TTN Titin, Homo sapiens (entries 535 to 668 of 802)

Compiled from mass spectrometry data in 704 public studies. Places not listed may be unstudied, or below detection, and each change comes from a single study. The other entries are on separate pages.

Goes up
- PMA-differentiated human THP-1 macrophages | MVA infection (12 h) vs mock-infected (12 h) | 2.6x (n=2)
- PMA-differentiated human THP-1 macrophages | MVA infection with cytosine arabinoside (12 h) vs mock-infected (12 h) | 2.8x (n=2)
- PMA-differentiated human THP-1 macrophages | heat-inactivated MVA (12 h) vs mock-infected (12 h) | 2.3x (n=2)
- human U1 promonocytic cells latently infected with HIV-1 | prostratin vs untreated | 1.5x (n=3)

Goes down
- surgically resected breast tissue from patients with triple-negative breast cancer | triple-negative breast tumor vs matched adjacent non-tumor tissue | 2.5x (n=9)
- human HEK293T cells | chronic heat stress 39 °C for 4 days vs 37 °C, wild type | 2.4x (n=3)
- human HEK293T cells | MARCHF6 knockout vs non-targeting control | 1.3x (n=3)
- human Huh7 hepatoma cells | MERS-CoV infection (24 h) vs mock | 1.6x (n=3)
- human iPSC-derived cells carrying doxycycline-inducible NGN2, cultured feeder-free | day 7 of neuronal induction vs undifferentiated iPSCs | 2.8x (n=3)
- human iPSC-derived cells carrying doxycycline-inducible NGN2, cultured feeder-free | day 14 of neuronal induction vs undifferentiated iPSCs | 1.6x (n=3)
- liver tissue of hepatocellular carcinoma patients | hepatocellular carcinoma tumor vs matched adjacent non-tumor tissue | 2.7x (n=8)
- human MDA-MB-231 breast cancer cells | palbociclib (7 days) vs DMSO, in serum-containing medium | 1.3x (n=2)
- human OE33 oesophageal adenocarcinoma cells | radioresistant OE33R vs parental radiosensitive OE33P | 1.7x (n=4)
- human induced pluripotent stem cell-derived retinal pigment epithelium monolayers | 12 h after enzymatic dissociation vs undissociated monolayer | 1.4x (n=3)

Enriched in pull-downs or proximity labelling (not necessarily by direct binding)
- GFP pull-downs from chromatin-enriched fractions of human cells | GFP-ELOF1 pull-down vs GFP alone, after UV | quantified only in ELOF1 UV (n=4)
- GFP pull-downs from chromatin-enriched fractions of human cells | mutant GFP-ELOF1 pull-down vs GFP alone, after UV | quantified only in ELOF1 mutant UV (n=4)
- engineered vascular tissues (fibrin-based 3D hydrogels) from primary human aortic smooth muscle cells, deglycosylated | guanidine-extracted ECM-enriched fraction vs tissue lysis buffer soluble fraction | 7.2x (n=7)
- GlcNAz click-chemistry pull-downs from human HEK293T cells | GlcNAz labeling vs no GlcNAz | 6.2x (n=3)
- streptavidin pull-downs from human cells with doxycycline-induced NRAS Q61R expression after 14 days of senescence induction | 673A-Ald probe pull-down vs DMSO no-probe control | quantified only in 673A-Ald probe (n=4)

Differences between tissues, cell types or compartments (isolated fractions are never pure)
- Homo sapiens | embryonal carcinoma cells vs foreskin fibroblasts | 3.6x higher (n=3)
- Homo sapiens | primary adipocytes vs stromal vascular fraction | 2x higher (n=7)
- Homo sapiens blood plasma | extracellular vesicles vs neat plasma | 8.9x higher (n=2, technical repeats)
- Homo sapiens cardiac progenitor cells extracellular vesicles | P2 subpopulation vs unfractionated bulk sEVs | 2.3x higher (n=4)
- Homo sapiens cultured cells | nucleus vs cytoplasm in mock-infected cells | 9.8x lower (n=4)
- Homo sapiens | fibroblasts vs iPSCs | 2.2x lower (n=3)
- Homo sapiens | foreskin fibroblasts vs HS980 embryonic stem cells | 2.5x higher (n=3)
- Homo sapiens | immortalized HCMEC/D3 cells vs primary HBMVEC | 1.7x lower (n=3)
- Homo sapiens | hepatic stellate cells vs hepatocytes | 5x lower (n=3)
- extracellular vesicles from conditioned medium of human Jurkat cells | 100,000 g pellet vs 10,000 g pellet | 1.6x higher (n=3)
- Homo sapiens | liver sinusoidal endothelial cells vs hepatocytes | 20x lower (n=3)
- extracellular vesicles from human MDA-MB-231 breast cancer cells | MoVes vs small EVs | 1.7x lower (n=3)
- Homo sapiens | stroma vs tumor epithelium | 2.6x higher (n=15)

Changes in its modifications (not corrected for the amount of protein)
- K10081 ubiquitylation (GlyGly on lysine) (Q8WZ42): left atrial appendage tissue of patients undergoing cardiac valve surgery | atrial fibrillation vs sinus rhythm | 1.7x lower (n=3)
- K10132 ubiquitylation (GlyGly on lysine) (Q8WZ42): left atrial appendage tissue of patients undergoing cardiac valve surgery | atrial fibrillation vs sinus rhythm | 2.7x lower (n=3)
- K10158 ubiquitylation (GlyGly on lysine) (Q8WZ42): left atrial appendage tissue of patients undergoing cardiac valve surgery | atrial fibrillation vs sinus rhythm | 1.5x lower (n=3)
- K10166 ubiquitylation (GlyGly on lysine) (Q8WZ42): left atrial appendage tissue of patients undergoing cardiac valve surgery | atrial fibrillation vs sinus rhythm | 1.6x lower (n=3)
- K10653 ubiquitylation (GlyGly on lysine) (Q8WZ42): left atrial appendage tissue of patients undergoing cardiac valve surgery | atrial fibrillation vs sinus rhythm | 1.6x lower (n=3)
- K11877 ubiquitylation (GlyGly on lysine) (Q8WZ42): left atrial appendage tissue of patients undergoing cardiac valve surgery | atrial fibrillation vs sinus rhythm | 2.2x lower (n=3)
- K12131 ubiquitylation (GlyGly on lysine) (Q8WZ42): left atrial appendage tissue of patients undergoing cardiac valve surgery | atrial fibrillation vs sinus rhythm | 2.8x lower (n=3)
- K12143 ubiquitylation (GlyGly on lysine) (Q8WZ42): left atrial appendage tissue of patients undergoing cardiac valve surgery | atrial fibrillation vs sinus rhythm | 4x lower (n=3)
- K12237 ubiquitylation (GlyGly on lysine) (Q8WZ42): left atrial appendage tissue of patients undergoing cardiac valve surgery | atrial fibrillation vs sinus rhythm | 4.7x lower (n=3)
- K12264 ubiquitylation (GlyGly on lysine) (Q8WZ42): left atrial appendage tissue of patients undergoing cardiac valve surgery | atrial fibrillation vs sinus rhythm | 4.8x lower (n=3)
- K12384 ubiquitylation (GlyGly on lysine) (Q8WZ42): left atrial appendage tissue of patients undergoing cardiac valve surgery | atrial fibrillation vs sinus rhythm | 5.1x lower (n=3)
- K12446 ubiquitylation (GlyGly on lysine) (Q8WZ42): left atrial appendage tissue of patients undergoing cardiac valve surgery | atrial fibrillation vs sinus rhythm | 3.7x lower (n=3)
- K12502 ubiquitylation (GlyGly on lysine) (Q8WZ42): left atrial appendage tissue of patients undergoing cardiac valve surgery | atrial fibrillation vs sinus rhythm | 4.9x lower (n=3)
- K12535 ubiquitylation (GlyGly on lysine) (Q8WZ42): left atrial appendage tissue of patients undergoing cardiac valve surgery | atrial fibrillation vs sinus rhythm | 2.6x lower (n=3)
- K12575 ubiquitylation (GlyGly on lysine) (Q8WZ42): left atrial appendage tissue of patients undergoing cardiac valve surgery | atrial fibrillation vs sinus rhythm | 3x lower (n=3)
- K12863 ubiquitylation (GlyGly on lysine) (Q8WZ42): left atrial appendage tissue of patients undergoing cardiac valve surgery | atrial fibrillation vs sinus rhythm | 4x lower (n=3)
- K13200 ubiquitylation (GlyGly on lysine) (Q8WZ42): left atrial appendage tissue of patients undergoing cardiac valve surgery | atrial fibrillation vs sinus rhythm | 2.3x lower (n=3)
- K13516 ubiquitylation (GlyGly on lysine) (Q8WZ42): left atrial appendage tissue of patients undergoing cardiac valve surgery | atrial fibrillation vs sinus rhythm | 1.8x lower (n=3)
- K13566 ubiquitylation (GlyGly on lysine) (Q8WZ42): left atrial appendage tissue of patients undergoing cardiac valve surgery | atrial fibrillation vs sinus rhythm | 4.8x lower (n=3)
- K13596 ubiquitylation (GlyGly on lysine) (Q8WZ42): left atrial appendage tissue of patients undergoing cardiac valve surgery | atrial fibrillation vs sinus rhythm | 1.6x higher (n=3)
- K13598 ubiquitylation (GlyGly on lysine) (Q8WZ42): left atrial appendage tissue of patients undergoing cardiac valve surgery | atrial fibrillation vs sinus rhythm | 2.4x higher (n=3)
- K13676 ubiquitylation (GlyGly on lysine) (Q8WZ42): left atrial appendage tissue of patients undergoing cardiac valve surgery | atrial fibrillation vs sinus rhythm | 2.1x lower (n=3)
- K13695 ubiquitylation (GlyGly on lysine) (Q8WZ42): left atrial appendage tissue of patients undergoing cardiac valve surgery | atrial fibrillation vs sinus rhythm | 1.5x lower (n=3)
- K13866 ubiquitylation (GlyGly on lysine) (Q8WZ42): left atrial appendage tissue of patients undergoing cardiac valve surgery | atrial fibrillation vs sinus rhythm | 2.9x lower (n=3)
- K13962 ubiquitylation (GlyGly on lysine) (Q8WZ42): left atrial appendage tissue of patients undergoing cardiac valve surgery | atrial fibrillation vs sinus rhythm | 1.9x lower (n=3)
- K13970 ubiquitylation (GlyGly on lysine) (Q8WZ42): left atrial appendage tissue of patients undergoing cardiac valve surgery | atrial fibrillation vs sinus rhythm | 12x lower (n=3)
- K14395 ubiquitylation (GlyGly on lysine) (Q8WZ42): left atrial appendage tissue of patients undergoing cardiac valve surgery | atrial fibrillation vs sinus rhythm | 2.3x lower (n=3)
- K14741 ubiquitylation (GlyGly on lysine) (Q8WZ42): left atrial appendage tissue of patients undergoing cardiac valve surgery | atrial fibrillation vs sinus rhythm | 2.9x lower (n=3)
- K14855 ubiquitylation (GlyGly on lysine) (Q8WZ42): left atrial appendage tissue of patients undergoing cardiac valve surgery | atrial fibrillation vs sinus rhythm | 3.1x lower (n=3)
- K14894 ubiquitylation (GlyGly on lysine) (Q8WZ42): left atrial appendage tissue of patients undergoing cardiac valve surgery | atrial fibrillation vs sinus rhythm | 2.4x lower (n=3)
- K14989 ubiquitylation (GlyGly on lysine) (Q8WZ42): left atrial appendage tissue of patients undergoing cardiac valve surgery | atrial fibrillation vs sinus rhythm | 7.6x lower (n=3)
- K15036 ubiquitylation (GlyGly on lysine) (Q8WZ42): left atrial appendage tissue of patients undergoing cardiac valve surgery | atrial fibrillation vs sinus rhythm | 2.6x lower (n=3)
- K15049 ubiquitylation (GlyGly on lysine) (Q8WZ42): left atrial appendage tissue of patients undergoing cardiac valve surgery | atrial fibrillation vs sinus rhythm | 2.8x lower (n=3)
- K15055 ubiquitylation (GlyGly on lysine) (Q8WZ42): left atrial appendage tissue of patients undergoing cardiac valve surgery | atrial fibrillation vs sinus rhythm | 2x lower (n=3)
- K15065 ubiquitylation (GlyGly on lysine) (Q8WZ42): left atrial appendage tissue of patients undergoing cardiac valve surgery | atrial fibrillation vs sinus rhythm | 1.7x lower (n=3)
- K15375 ubiquitylation (GlyGly on lysine) (Q8WZ42): left atrial appendage tissue of patients undergoing cardiac valve surgery | atrial fibrillation vs sinus rhythm | 1.7x lower (n=3)
- K15793 ubiquitylation (GlyGly on lysine) (Q8WZ42): left atrial appendage tissue of patients undergoing cardiac valve surgery | atrial fibrillation vs sinus rhythm | 2.1x lower (n=3)
- K15798 ubiquitylation (GlyGly on lysine) (Q8WZ42): left atrial appendage tissue of patients undergoing cardiac valve surgery | atrial fibrillation vs sinus rhythm | 4.7x lower (n=3)
- K16047 ubiquitylation (GlyGly on lysine) (Q8WZ42): left atrial appendage tissue of patients undergoing cardiac valve surgery | atrial fibrillation vs sinus rhythm | 7.5x lower (n=3)
- K16085 ubiquitylation (GlyGly on lysine) (Q8WZ42): left atrial appendage tissue of patients undergoing cardiac valve surgery | atrial fibrillation vs sinus rhythm | 11x lower (n=3)
- K16091 ubiquitylation (GlyGly on lysine) (Q8WZ42): left atrial appendage tissue of patients undergoing cardiac valve surgery | atrial fibrillation vs sinus rhythm | 1.9x lower (n=3)
- K16112 ubiquitylation (GlyGly on lysine) (Q8WZ42): left atrial appendage tissue of patients undergoing cardiac valve surgery | atrial fibrillation vs sinus rhythm | 3.6x lower (n=3)
- K16470 ubiquitylation (GlyGly on lysine) (Q8WZ42): left atrial appendage tissue of patients undergoing cardiac valve surgery | atrial fibrillation vs sinus rhythm | 1.8x lower (n=3)
- K16505 ubiquitylation (GlyGly on lysine) (Q8WZ42): left atrial appendage tissue of patients undergoing cardiac valve surgery | atrial fibrillation vs sinus rhythm | 3.1x lower (n=3)
- K16586 ubiquitylation (GlyGly on lysine) (Q8WZ42): left atrial appendage tissue of patients undergoing cardiac valve surgery | atrial fibrillation vs sinus rhythm | 2.5x lower (n=3)
- K16762 ubiquitylation (GlyGly on lysine) (Q8WZ42): left atrial appendage tissue of patients undergoing cardiac valve surgery | atrial fibrillation vs sinus rhythm | 2.1x lower (n=3)
- K16768 ubiquitylation (GlyGly on lysine) (Q8WZ42): left atrial appendage tissue of patients undergoing cardiac valve surgery | atrial fibrillation vs sinus rhythm | 2.6x lower (n=3)
- K17028 ubiquitylation (GlyGly on lysine) (Q8WZ42): left atrial appendage tissue of patients undergoing cardiac valve surgery | atrial fibrillation vs sinus rhythm | 2.3x lower (n=3)
- K17084 ubiquitylation (GlyGly on lysine) (Q8WZ42): left atrial appendage tissue of patients undergoing cardiac valve surgery | atrial fibrillation vs sinus rhythm | 1.9x lower (n=3)
- K17189 ubiquitylation (GlyGly on lysine) (Q8WZ42): left atrial appendage tissue of patients undergoing cardiac valve surgery | atrial fibrillation vs sinus rhythm | 1.8x lower (n=3)
- K17223 ubiquitylation (GlyGly on lysine) (Q8WZ42): left atrial appendage tissue of patients undergoing cardiac valve surgery | atrial fibrillation vs sinus rhythm | 5x lower (n=3)
- K17413 ubiquitylation (GlyGly on lysine) (Q8WZ42): left atrial appendage tissue of patients undergoing cardiac valve surgery | atrial fibrillation vs sinus rhythm | 3.6x lower (n=3)
- K17525 ubiquitylation (GlyGly on lysine) (Q8WZ42): left atrial appendage tissue of patients undergoing cardiac valve surgery | atrial fibrillation vs sinus rhythm | 1.7x lower (n=3)
- K17582 ubiquitylation (GlyGly on lysine) (Q8WZ42): left atrial appendage tissue of patients undergoing cardiac valve surgery | atrial fibrillation vs sinus rhythm | 2x lower (n=3)
- K17689 ubiquitylation (GlyGly on lysine) (Q8WZ42): left atrial appendage tissue of patients undergoing cardiac valve surgery | atrial fibrillation vs sinus rhythm | 1.8x lower (n=3)
- K17692 ubiquitylation (GlyGly on lysine) (Q8WZ42): left atrial appendage tissue of patients undergoing cardiac valve surgery | atrial fibrillation vs sinus rhythm | 2.3x lower (n=3)
- K17989 ubiquitylation (GlyGly on lysine) (Q8WZ42): left atrial appendage tissue of patients undergoing cardiac valve surgery | atrial fibrillation vs sinus rhythm | 2.4x lower (n=3)
- K18326 ubiquitylation (GlyGly on lysine) (Q8WZ42): left atrial appendage tissue of patients undergoing cardiac valve surgery | atrial fibrillation vs sinus rhythm | 1.8x lower (n=3)
- K18410 ubiquitylation (GlyGly on lysine) (Q8WZ42): left atrial appendage tissue of patients undergoing cardiac valve surgery | atrial fibrillation vs sinus rhythm | 2.2x lower (n=3)
- K18575 ubiquitylation (GlyGly on lysine) (Q8WZ42): left atrial appendage tissue of patients undergoing cardiac valve surgery | atrial fibrillation vs sinus rhythm | 1.8x lower (n=3)
- K18807 ubiquitylation (GlyGly on lysine) (Q8WZ42): left atrial appendage tissue of patients undergoing cardiac valve surgery | atrial fibrillation vs sinus rhythm | 8.3x lower (n=3)
- K18984 ubiquitylation (GlyGly on lysine) (Q8WZ42): left atrial appendage tissue of patients undergoing cardiac valve surgery | atrial fibrillation vs sinus rhythm | 1.8x lower (n=3)
- K19006 ubiquitylation (GlyGly on lysine) (Q8WZ42): left atrial appendage tissue of patients undergoing cardiac valve surgery | atrial fibrillation vs sinus rhythm | 3x lower (n=3)
- K19115 ubiquitylation (GlyGly on lysine) (Q8WZ42): left atrial appendage tissue of patients undergoing cardiac valve surgery | atrial fibrillation vs sinus rhythm | 4.3x lower (n=3)
- K19302 ubiquitylation (GlyGly on lysine) (Q8WZ42): left atrial appendage tissue of patients undergoing cardiac valve surgery | atrial fibrillation vs sinus rhythm | 5.7x lower (n=3)
- K19312 ubiquitylation (GlyGly on lysine) (Q8WZ42): left atrial appendage tissue of patients undergoing cardiac valve surgery | atrial fibrillation vs sinus rhythm | 2.5x lower (n=3)
- K19476 ubiquitylation (GlyGly on lysine) (Q8WZ42): left atrial appendage tissue of patients undergoing cardiac valve surgery | atrial fibrillation vs sinus rhythm | 2.7x lower (n=3)
- K19519 ubiquitylation (GlyGly on lysine) (Q8WZ42): left atrial appendage tissue of patients undergoing cardiac valve surgery | atrial fibrillation vs sinus rhythm | 1.6x lower (n=3)
- K19670 ubiquitylation (GlyGly on lysine) (Q8WZ42): left atrial appendage tissue of patients undergoing cardiac valve surgery | atrial fibrillation vs sinus rhythm | 2.6x lower (n=3)
- K19731 ubiquitylation (GlyGly on lysine) (Q8WZ42): left atrial appendage tissue of patients undergoing cardiac valve surgery | atrial fibrillation vs sinus rhythm | 2.8x lower (n=3)
- K19886 ubiquitylation (GlyGly on lysine) (Q8WZ42): left atrial appendage tissue of patients undergoing cardiac valve surgery | atrial fibrillation vs sinus rhythm | 2.6x lower (n=3)
- K19910 ubiquitylation (GlyGly on lysine) (Q8WZ42): left atrial appendage tissue of patients undergoing cardiac valve surgery | atrial fibrillation vs sinus rhythm | 2.4x higher (n=3)
- K19982 ubiquitylation (GlyGly on lysine) (Q8WZ42): left atrial appendage tissue of patients undergoing cardiac valve surgery | atrial fibrillation vs sinus rhythm | 2.6x lower (n=3)
- K20326 ubiquitylation (GlyGly on lysine) (Q8WZ42): left atrial appendage tissue of patients undergoing cardiac valve surgery | atrial fibrillation vs sinus rhythm | 1.5x lower (n=3)
- K20758 ubiquitylation (GlyGly on lysine) (Q8WZ42): left atrial appendage tissue of patients undergoing cardiac valve surgery | atrial fibrillation vs sinus rhythm | 1.7x lower (n=3)
- K20769 ubiquitylation (GlyGly on lysine) (Q8WZ42): left atrial appendage tissue of patients undergoing cardiac valve surgery | atrial fibrillation vs sinus rhythm | 1.9x lower (n=3)
- K20861 ubiquitylation (GlyGly on lysine) (Q8WZ42): left atrial appendage tissue of patients undergoing cardiac valve surgery | atrial fibrillation vs sinus rhythm | 2.7x lower (n=3)
- K21059 ubiquitylation (GlyGly on lysine) (Q8WZ42): left atrial appendage tissue of patients undergoing cardiac valve surgery | atrial fibrillation vs sinus rhythm | 3.5x lower (n=3)
- K21082 ubiquitylation (GlyGly on lysine) (Q8WZ42): left atrial appendage tissue of patients undergoing cardiac valve surgery | atrial fibrillation vs sinus rhythm | 1.8x lower (n=3)
- K21090 ubiquitylation (GlyGly on lysine) (Q8WZ42): left atrial appendage tissue of patients undergoing cardiac valve surgery | atrial fibrillation vs sinus rhythm | 2.7x lower (n=3)
- K21225 ubiquitylation (GlyGly on lysine) (Q8WZ42): left atrial appendage tissue of patients undergoing cardiac valve surgery | atrial fibrillation vs sinus rhythm | 2.2x lower (n=3)
- K21231 ubiquitylation (GlyGly on lysine) (Q8WZ42): left atrial appendage tissue of patients undergoing cardiac valve surgery | atrial fibrillation vs sinus rhythm | 2.1x lower (n=3)
- K21462 ubiquitylation (GlyGly on lysine) (Q8WZ42): left atrial appendage tissue of patients undergoing cardiac valve surgery | atrial fibrillation vs sinus rhythm | 1.5x lower (n=3)
- K21550 ubiquitylation (GlyGly on lysine) (Q8WZ42): left atrial appendage tissue of patients undergoing cardiac valve surgery | atrial fibrillation vs sinus rhythm | 1.7x lower (n=3)
- K21614 ubiquitylation (GlyGly on lysine) (Q8WZ42): left atrial appendage tissue of patients undergoing cardiac valve surgery | atrial fibrillation vs sinus rhythm | 2.4x lower (n=3)
- K21668 ubiquitylation (GlyGly on lysine) (Q8WZ42): left atrial appendage tissue of patients undergoing cardiac valve surgery | atrial fibrillation vs sinus rhythm | 1.6x lower (n=3)
- K21739 ubiquitylation (GlyGly on lysine) (Q8WZ42): left atrial appendage tissue of patients undergoing cardiac valve surgery | atrial fibrillation vs sinus rhythm | 3.6x lower (n=3)
- K21745 ubiquitylation (GlyGly on lysine) (Q8WZ42): left atrial appendage tissue of patients undergoing cardiac valve surgery | atrial fibrillation vs sinus rhythm | 1.9x lower (n=3)
- K21922 ubiquitylation (GlyGly on lysine) (Q8WZ42): left atrial appendage tissue of patients undergoing cardiac valve surgery | atrial fibrillation vs sinus rhythm | 2x lower (n=3)
- K22021 ubiquitylation (GlyGly on lysine) (Q8WZ42): left atrial appendage tissue of patients undergoing cardiac valve surgery | atrial fibrillation vs sinus rhythm | 1.6x lower (n=3)
- K22306 ubiquitylation (GlyGly on lysine) (Q8WZ42): left atrial appendage tissue of patients undergoing cardiac valve surgery | atrial fibrillation vs sinus rhythm | 3.1x lower (n=3)
- K22634 ubiquitylation (GlyGly on lysine) (Q8WZ42): left atrial appendage tissue of patients undergoing cardiac valve surgery | atrial fibrillation vs sinus rhythm | 1.8x lower (n=3)
- K22820 ubiquitylation (GlyGly on lysine) (Q8WZ42): left atrial appendage tissue of patients undergoing cardiac valve surgery | atrial fibrillation vs sinus rhythm | 2.6x lower (n=3)
- K22855 ubiquitylation (GlyGly on lysine) (Q8WZ42): left atrial appendage tissue of patients undergoing cardiac valve surgery | atrial fibrillation vs sinus rhythm | 3.6x lower (n=3)
- K22934 ubiquitylation (GlyGly on lysine) (Q8WZ42): left atrial appendage tissue of patients undergoing cardiac valve surgery | atrial fibrillation vs sinus rhythm | 2x lower (n=3)
- K23017 ubiquitylation (GlyGly on lysine) (Q8WZ42): left atrial appendage tissue of patients undergoing cardiac valve surgery | atrial fibrillation vs sinus rhythm | 2.1x lower (n=3)
- K23021 ubiquitylation (GlyGly on lysine) (Q8WZ42): left atrial appendage tissue of patients undergoing cardiac valve surgery | atrial fibrillation vs sinus rhythm | 1.6x lower (n=3)
- K23352 ubiquitylation (GlyGly on lysine) (Q8WZ42): left atrial appendage tissue of patients undergoing cardiac valve surgery | atrial fibrillation vs sinus rhythm | 2.1x lower (n=3)
- K23355 ubiquitylation (GlyGly on lysine) (Q8WZ42): left atrial appendage tissue of patients undergoing cardiac valve surgery | atrial fibrillation vs sinus rhythm | 2.5x lower (n=3)
- K23477 ubiquitylation (GlyGly on lysine) (Q8WZ42): left atrial appendage tissue of patients undergoing cardiac valve surgery | atrial fibrillation vs sinus rhythm | 1.7x lower (n=3)
- K23627 ubiquitylation (GlyGly on lysine) (Q8WZ42): left atrial appendage tissue of patients undergoing cardiac valve surgery | atrial fibrillation vs sinus rhythm | 1.6x lower (n=3)
- K23668 ubiquitylation (GlyGly on lysine) (Q8WZ42): left atrial appendage tissue of patients undergoing cardiac valve surgery | atrial fibrillation vs sinus rhythm | 2.1x lower (n=3)